Gallus gallus MRTO4, Ribosome assembly factor mrt4 [F1P353]

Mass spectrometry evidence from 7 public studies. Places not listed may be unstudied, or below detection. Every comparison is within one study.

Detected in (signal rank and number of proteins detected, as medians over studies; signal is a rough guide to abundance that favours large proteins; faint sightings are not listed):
  chondrogenic micromass culture: rank 790 of 5900 (1 study)
  DT40 cells: rank 1200 of 5100 (2 studies, 1100 to 1300)
  midbrain: rank 1300 of 5800 (1 study)
  bursa of Fabricius (Gallus gallus with Reticuloendotheliosis virus): rank 1400 of 5600 (1 study)
  skeletal muscle: rank 730 of 1000 (1 study)

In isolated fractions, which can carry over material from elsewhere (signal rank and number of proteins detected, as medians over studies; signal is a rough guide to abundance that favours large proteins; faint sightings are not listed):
  DT40 cells, chromatin: rank 280 of 4200 (1 study)

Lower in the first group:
  day 15 vs day 1 of chondrogenic culture — chondrogenic micromass cultures from chicken embryonic limb bud chondroprogenitor cells — 1.6x (n=3)
  day 6 vs day 1 of chondrogenic culture — chondrogenic micromass cultures from chicken embryonic limb bud chondroprogenitor cells — 2x (n=3)

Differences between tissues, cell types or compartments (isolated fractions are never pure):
  migrasomes (collagen) vs cell body — Gallus gallus embryo cells — 1.4x lower (n=3)
  migrasomes (trypsin) vs cell body — Gallus gallus embryo cells — 1.4x lower (n=2)